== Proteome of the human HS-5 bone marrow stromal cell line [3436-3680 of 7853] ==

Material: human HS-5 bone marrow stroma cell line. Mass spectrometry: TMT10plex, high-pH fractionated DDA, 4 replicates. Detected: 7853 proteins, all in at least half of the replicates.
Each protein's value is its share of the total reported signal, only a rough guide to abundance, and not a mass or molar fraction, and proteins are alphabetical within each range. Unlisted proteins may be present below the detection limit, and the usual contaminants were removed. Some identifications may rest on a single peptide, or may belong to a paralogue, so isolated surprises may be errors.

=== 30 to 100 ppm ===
Mannosyltransferase (A0A087WZ62); Snf2 related CREBBP activator protein (A0A0C4DFX4); sn-1-specific diacylglycerol lipase ABHD11 (ABHD11) [Q8NFV4]; Acyl-CoA synthetase family member 2, mitochondrial (ACSF2) [E9PF16]; Acylphosphatase (ACYP1) [G3V2U7]; Adhesion G protein-coupled receptor E5 (ADGRE5) [P48960]; Aldo-keto reductase family 1 member C1 (AKR1C1) [A0A0A0MT30]; Alstrom syndrome protein 1 (ALMS1) [A0A087WTU9]; N-acetylglucosamine-6-phosphate deacetylase (AMDHD2) [Q9Y303]; Anaphase-promoting complex subunit 2 (ANAPC2) [Q9UJX6]; Serine/threonine-protein phosphatase 6 regulatory ankyrin repeat subunit B (ANKRD44) [Q8N8A2]; Ankyrin repeat domain-containing protein 50 (ANKRD50) [Q9ULJ7]; Aldehyde oxidase (AOX1) [Q06278]; AP-3 complex subunit mu-1 (AP3M1) [Q9Y2T2]; ADP-ribosylation factor-like protein 8B (ARL8B) [Q9NVJ2]; Abnormal spindle-like microcephaly-associated protein (ASPM) [Q8IZT6]; Tether containing UBX domain for GLUT4 (ASPSCR1) [Q9BZE9]; Outer mitochondrial transmembrane helix translocase (ATAD1) [Q8NBU5]; Sodium/potassium-transporting ATPase subunit beta-1 (ATP1B1) [P05026]; Protein ATP5J2-PTCD1 (ATP5J2) [G3V325]; ATP synthase F(0) complex subunit k, mitochondrial (ATP5MK) [Q96IX5]; V-type proton ATPase subunit S1 (ATP6AP1) [Q15904]; Phospholipid-transporting ATPase IC (ATP8B1) [O43520]; ATP synthase mitochondrial F1 complex assembly factor 1 (ATPAF1) [I3L448]; Cell death regulator Aven (AVEN) [Q9NQS1]; Brain-specific angiogenesis inhibitor 1-associated protein 2 (BAIAP2) [I3L4C2].
Bromodomain-containing protein 4 (BRD4) [O60885]; Protein BUD31 homolog (BUD31) [P41223]; UPF0696 protein C11orf68 (C11orf68) [Q9H3H3]; Leydig cell tumor 10 kDa protein homolog (C19orf53) [Q9UNZ5]; C1GALT1-specific chaperone 1 (C1GALT1C1) [Q96EU7]; Mitochondrial transcription rescue factor 1 (C6ORF203) [A0A0D9SEI0]; Calcium/calmodulin-dependent protein kinase kinase 1 (CAMKK1) [Q8N5S9]; Calpain-5 (CAPN5) [A0A087X0C8]; Caspase recruitment domain-containing protein 6 (CARD6) [Q9BX69]; Peripheral plasma membrane protein CASK (CASK) [O14936]; E3 ubiquitin-protein ligase CBL (CBL) [P22681]; Chromobox protein homolog 8 (CBX8) [Q9HC52]; Coiled-coil domain-containing protein 25 (CCDC25) [Q86WR0]; Coiled-coil domain-containing protein 80 (CCDC80) [Q76M96]; Cdc42 effector protein 3 (CDC42EP3) [C9JEZ4]; Cyclin-dependent kinase inhibitor 1 (CDKN1A) [P38936]; Major centromere autoantigen B (CENPB) [P07199]; Ceramide synthase 2 (CERS2) [H0YKH6]; CGG triplet repeat-binding protein 1 (CGGBP1) [Q9UFW8]; Chromatin target of PRMT1 protein (CHTOP) [Q9Y3Y2]; Inhibitor of nuclear factor kappa-B kinase subunit alpha (CHUK) [O15111]; H(+)/Cl(-) exchange transporter 3 (CLCN3) [P51790]; Polyribonucleotide 5'-hydroxyl-kinase Clp1 (CLP1) [Q92989]; Calsyntenin-1 (CLSTN1) [O94985]; Bifunctional coenzyme A synthase (COASY) [Q13057]; Coilin (COIL) [P38432].
C-terminal-binding protein 1 (CTBP1) [Q13363]; RNA polymerase II subunit A C-terminal domain phosphatase (CTDP1) [Q9Y5B0]; Spliceosome-associated protein CWC15 homolog (CWC15) [Q9P013]; Cytochrome b5 type B (CYB5B) [O43169]; Death domain-associated protein 6 (DAXX) [Q9UER7]; Lipoamide acyltransferase component of branched-chain alpha-keto acid dehydrogenase complex, mitochondrial (DBT) [P11182]; DDB1- and CUL4-associated factor 6 (DCAF6) [Q58WW2]; Dynactin subunit 6 (DCTN6) [O00399]; Putative hydrolase DDAH2 (DDAH2) [O95865]; ATP-dependent RNA helicase DDX19B (DDX19B) [H3BQK0]; ATP-dependent RNA helicase DDX55 (DDX55) [F5H5U2]; Probable ATP-dependent RNA helicase DDX60 (DDX60) [Q8IY21]; Peroxisomal 2,4-dienoyl-CoA reductase [(3E)-enoyl-CoA-producing] (DECR2) [Q9NUI1]; Deoxyribose-phosphate aldolase (DERA) [Q9Y315]; Derlin-2 (DERL2) [Q9GZP9]; Disco-interacting protein 2 homolog A (DIP2A) [Q14689]; Protein C-mannosyl-transferase DPY19L1 (DPY19L1) [Q2PZI1]; Golgi SNAP receptor complex member 2 (E7EQ34); Rap guanine nucleotide exchange factor 6 (E9PCH4); Nondiscriminating glutamyl-tRNA synthetase EARS2, mitochondrial (EARS2) [Q5JPH6]; Extracellular matrix protein 1 (ECM1) [Q16610]; Protein ECT2 (ECT2) [Q9H8V3]; Eukaryotic translation initiation factor 4E transporter (EIF4ENIF1) [B1AKL4]; Elongator complex protein 4 (ELP4) [Q96EB1]; Ectonucleoside triphosphate diphosphohydrolase 4 (ENTPD4) [Q9Y227]; Exosome complex component RRP46 (EXOSC5) [Q9NQT4].
FAST kinase domain-containing protein 5, mitochondrial (FASTKD5) [Q7L8L6]; F-box only protein 30 (FBXO30) [Q8TB52]; Flap endonuclease 1 (FEN1) [P39748]; FUN14 domain-containing protein 2 (FUNDC2) [Q9BWH2]; N-acetylgalactosamine-6-sulfatase (GALNS) [P34059]; Gigaxonin (GAN) [Q9H2C0]; Glutamine amidotransferase-like class 1 domain-containing protein 1 (GATD1) [Q8NB37]; Growth hormone-inducible transmembrane protein (GHITM) [Q9H3K2]; Glioma pathogenesis-related protein 1 (GLIPR1) [P48060]; Golgi-associated plant pathogenesis-related protein 1 (GLIPR2) [Q9H4G4]; Glycosyltransferase 8 domain-containing protein 1 (GLT8D1) [Q68CQ7]; Guanine nucleotide-binding protein G(I)/G(S)/G(T) subunit beta-2 (GNB2) [P62879]; G patch domain-containing protein 4 (GPATCH4) [Q5T3I0]; G-protein coupled receptor-associated sorting protein 2 (GPRASP2) [Q96D09]; Progranulin (GRN) [P28799]; Transcription initiation factor IIE subunit beta (GTF2E2) [P29084]; General transcription factor IIH subunit 1 (GTF2H1) [E9PM51]; General transcription factor IIH subunit 2 (GTF2H2) [Q13888]; General transcription factor 3C polypeptide 4 (GTF3C4) [Q9UKN8]; Putative GTP-binding protein 6 (GTPBP6) [O43824]; Histone H1.3 (H1-3) [P16402]; GDH/6PGL endoplasmic bifunctional protein (H6PD) [O95479]; Protein HEXIM1 (HEXIM1) [O94992]; High mobility group protein HMGI-C (HMGA2) [F5H2A4]; Histamine N-methyltransferase (HNMT) [P50135]; HCLS1-binding protein 3 (HS1BP3) [Q53T59].
Hsp70-binding protein 1 (HSPBP1) [Q9NZL4]; Integrator complex subunit 5 (INTS5) [Q6P9B9]; Importin-13 (IPO13) [O94829]; IQ motif and SEC7 domain-containing protein 1 (IQSEC1) [Q6DN90]; Interferon regulatory factor 2-binding protein 2 (IRF2BP2) [Q7Z5L9]; Jupiter microtubule associated homolog 1 (JPT1) [Q9UK76]; Histone acetyltransferase KAT7 (KAT7) [O95251]; KH domain-containing, RNA-binding, signal transduction-associated protein 3 (KHDRBS3) [O75525]; Kinesin-like protein KIF13B (KIF13B) [Q9NQT8]; Kinesin-like protein KIF20A (KIF20A) [O95235]; Kinesin-like protein (KIF3A) [A0A087X011]; Kynurenine--oxoglutarate transaminase 3 (KYAT3) [Q6YP21]; LanC-like protein 2 (LANCL2) [Q9NS86]; Leukocyte receptor cluster member 8 (LENG8) [Q96PV6]; DNA ligase (LIG4) [A0A0C4DGV9]; Protein LLP homolog (LLPH) [Q9BRT6]; Latent-transforming growth factor beta-binding protein 1 (LTBP1) [E7EV71]; Leucine zipper transcription factor-like protein 1 (LZTFL1) [Q9NQ48]; Mitogen-activated protein kinase kinase kinase 2 (MAP3K2) [Q9Y2U5]; Menin (MEN1) [O00255]; Calcium uptake protein 2, mitochondrial (MICU2) [Q8IYU8]; Multiple inositol polyphosphate phosphatase 1 (MINPP1) [Q9UNW1]; ATPase MORC2 (MORC2) [Q9Y6X9]; Mannose-6-phosphate isomerase (MPI) [F5GX71]; Large ribosomal subunit protein bL17m (MRPL17) [Q9NRX2]; Large ribosomal subunit protein uL2m (MRPL2) [Q5T653].
39S ribosomal protein L4, mitochondrial (MRPL4) [K7ELQ0]; Large ribosomal subunit protein mL44 (MRPL44) [Q9H9J2]; Large ribosomal subunit protein bL9m (MRPL9) [Q9BYD2]; Small ribosomal subunit protein mS26 (MRPS26) [Q9BYN8]; 28S ribosomal protein S7, mitochondrial (MRPS7) [J3QLS3]; Translation initiation factor IF-2, mitochondrial (MTIF2) [P46199]; Myotubularin-related protein 12 (MTMR12) [Q9C0I1]; Metaxin-2 (MTX2) [O75431]; Cytoplasmic protein NCK2 (NCK2) [O43639]; NADH dehydrogenase [ubiquinone] 1 alpha subcomplex subunit 12 (NDUFA12) [Q9UI09]; NADH dehydrogenase [ubiquinone] 1 alpha subcomplex subunit 2 (NDUFA2) [O43678]; NADH dehydrogenase [ubiquinone] 1 alpha subcomplex subunit 7 (NDUFA7) [O95182]; NADH dehydrogenase [ubiquinone] 1 alpha subcomplex subunit 8 (NDUFA8) [P51970]; Serine/threonine-protein kinase Nek6 (NEK6) [Q9HC98]; Sialidase-1 (NEU1) [Q99519]; Nuclear factor of activated T-cells, cytoplasmic 4 (NFATC4) [Q14934]; Protein NipSnap homolog 2 (NIPSNAP2) [O75323]; Nucleoside diphosphate kinase (NME6) [A0A0C4DG91]; U3 small nucleolar RNA-associated protein NOL7 (NOL7) [Q9UMY1]; GTPase NRas (NRAS) [P01111]; Ribosome biogenesis protein NSA2 homolog (NSA2) [O95478]; 5-cytosine rRNA methyltransferase NSUN4 (NSUN4) [Q96CB9]; Cytosolic 5'-nucleotidase 3A (NT5C3A) [Q9H0P0]; 5'-nucleotidase domain-containing protein 3 (NT5DC3) [Q86UY8]; Bis(5'-nucleosyl)-tetraphosphatase [asymmetrical] (NUDT2) [P50583]; Nucleoporin NUP35 (NUP35) [Q8NFH5].
Nucleoporin Nup43 (NUP43) [Q8NFH3]; Oncostatin-M-specific receptor subunit beta (OSMR) [Q99650]; Protein PALS1 (PALS1) [Q8N3R9]; Poly(ADP-ribose) glycohydrolase (PARG) [Q86W56]; PAX3- and PAX7-binding protein 1 (PAXBP1) [Q9Y5B6]; Phosphodiesterase (PDE1C) [A0A0A0MS69]; 6-phosphogluconolactonase (PGLS) [O95336]; Glucose 1,6-bisphosphate synthase (PGM2L1) [Q6PCE3]; Phytanoyl-CoA dioxygenase, peroxisomal (PHYH) [B1ALH6]; Progesterone-induced-blocking factor 1 (PIBF1) [A0A087WUI6]; Phosphatidylinositol 3-kinase regulatory subunit beta (PIK3R2) [O00459]; Phosphatidylinositol 5-phosphate 4-kinase type-2 alpha (PIP4K2A) [P48426]; 5'-3' exonuclease PLD3 (PLD3) [Q8IV08]; Pleckstrin homology domain-containing family A member 2 (PLEKHA2) [A0A087WZ32]; PMS1 protein homolog 1 (PMS1) [P54277]; Protein O-glucosyltransferase 3 (POGLUT3) [Q7Z4H8]; DNA-directed RNA polymerase, mitochondrial (POLRMT) [O00411]; Protein phosphatase 1F (PPM1F) [B5MCT7]; Serine/threonine-protein phosphatase 2A 65 kDa regulatory subunit A beta isoform (PPP2R1B) [H0YDG7]; Serine/threonine-protein phosphatase 4 catalytic subunit (PPP4C) [P60510]; Serine/threonine-protein phosphatase 6 regulatory subunit 1 (PPP6R1) [Q9UPN7]; Lysosomal Pro-X carboxypeptidase (PRCP) [E9PQN3]; Guanine nucleotide-exchange factor SEC12 (PREB) [Q9HCU5]; Phosphatidylinositol 3,4,5-trisphosphate-dependent Rac exchanger 1 protein (PREX1) [Q8TCU6]; Protein arginine N-methyltransferase 3 (PRMT3) [O60678]; Rab GTPase-binding effector protein 2 (RABEP2) [Q9H5N1].
RCC1-like G exchanging factor-like protein (RCC1L) [Q96I51]; Serine/threonine-protein kinase RIO1 (RIOK1) [Q9BRS2]; Ribonuclease H2 subunit B (RNASEH2B) [A0A087WXR7]; E3 ubiquitin-protein ligase RNF181 (RNF181) [C9J1C6]; E3 ubiquitin-protein ligase RNF31 (RNF31) [Q96EP0]; RRP15-like protein (RRP15) [Q9Y3B9]; SR-related and CTD-associated factor 4 (SCAF4) [O95104]; Secretory carrier-associated membrane protein 3 (SCAMP3) [O14828]; Stromal cell-derived factor 2 (SDF2) [Q99470]; Protein sel-1 homolog 1 (SEL1L) [Q9UBV2]; Sentrin-specific protease 3 (SENP3) [Q9H4L4]; SHC-transforming protein 1 (SHC1) [P29353]; Signal-induced proliferation-associated 1-like protein 3 (SIPA1L3) [O60292]; Excitatory amino acid transporter 3 (SLC1A1) [P43005]; Mitochondrial outer membrane protein SLC25A46 (SLC25A46) [Q96AG3]; Adenosine 3'-phospho 5'-phosphosulfate transporter 1 (SLC35B2) [Q8TB61]; Solute carrier family 35 member F6 (SLC35F6) [Q8N357]; Equilibrative nucleobase transporter 1 (SLC43A3) [Q8NBI5]; High affinity cationic amino acid transporter 1 (SLC7A1) [P30825]; Beta-1-syntrophin (SNTB1) [Q13884]; Sorting nexin-18 (SNX18) [Q96RF0]; Sorbin and SH3 domain-containing protein 2 (SORBS2) [O94875]; Spermatogenesis-associated protein 20 (SPATA20) [A0A0U1RRL8]; Cohesin subunit SA-2 (STAG2) [Q8N3U4]; Serine/threonine-protein kinase 4 (STK4) [Q13043]; ATP-dependent RNA helicase SUPV3L1, mitochondrial (SUPV3L1) [Q8IYB8].
E3 ubiquitin-protein ligase synoviolin (SYVN1) [Q86TM6]; Transcription initiation factor TFIID subunit 5 (TAF5) [Q15542]; TBC1 domain family member 24 (TBC1D24) [Q9ULP9]; Ribosome quality control complex subunit TCF25 (TCF25) [Q9BQ70]; Tudor domain-containing protein 7 (TDRD7) [Q8NHU6]; THO complex subunit 7 (THOC7) [Q6I9Y2]; Serine/threonine-protein kinase tousled-like 2 (TLK2) [Q86UE8]; Translation machinery-associated protein 7 (TMA7) [Q9Y2S6]; Transmembrane emp24 domain-containing protein 5 (TMED5) [Q9Y3A6]; Transmembrane protein 126A (TMEM126A) [Q9H061]; Putative divalent cation/proton antiporter TMEM165 (TMEM165) [Q9HC07]; Transmembrane protein 87A (TMEM87A) [Q8NBN3]; Mitochondrial import receptor subunit TOM20 homolog (TOMM20) [Q15388]; DNA topoisomerase 2-binding protein 1 (TOPBP1) [Q92547]; Protein-tyrosine sulfotransferase 1 (TPST1) [O60507]; Trafficking protein particle complex subunit 1 (TRAPPC1) [Q9Y5R8]; Tripartite motif-containing protein 3 (TRIM3) [O75382]; Transient receptor potential cation channel subfamily M member 4 (TRPM4) [Q8TD43]; Tetratricopeptide repeat protein 9C (TTC9C) [Q8N5M4]; Tubulin beta-4B chain (TUBB4B) [P68371]; Golgi apparatus membrane protein TVP23 homolog (TVP23C-CDRT4) [A0A0A6YYB9]; Gamma-taxilin (TXLNG) [Q9NUQ3]; Thymidylate synthase (TYMS) [P04818]; Ubiquitin-conjugating enzyme E2 G2 (UBE2G2) [P60604]; SUMO-conjugating enzyme UBC9 (UBE2I) [P63279]; Ufm1-specific protease 2 (UFSP2) [Q9NUQ7].
Unhealthy ribosome biogenesis protein 2 homolog (URB2) [Q14146]; Ubiquitin carboxyl-terminal hydrolase 19 (USP19) [E7EST9]; Ubiquitin carboxyl-terminal hydrolase 28 (USP28) [Q96RU2]; Ubiquitin carboxyl-terminal hydrolase 36 (USP36) [Q9P275]; Actin nucleation-promoting factor WASL (WASL) [O00401]; Ribosome biogenesis protein WDR12 (WDR12) [Q9GZL7]; Protein WWC2 (WWC2) [Q6AWC2]; YTH domain-containing family protein 3 (YTHDF3) [A0A087X0Q1]; Zinc finger and BTB domain-containing protein 21 (ZBTB21) [Q9ULJ3]; Zinc finger C3H1 domain-containing protein (ZFC3H1) [O60293]; Zinc finger CCCH-type with G patch domain-containing protein (ZGPAT) [Q8N5A5].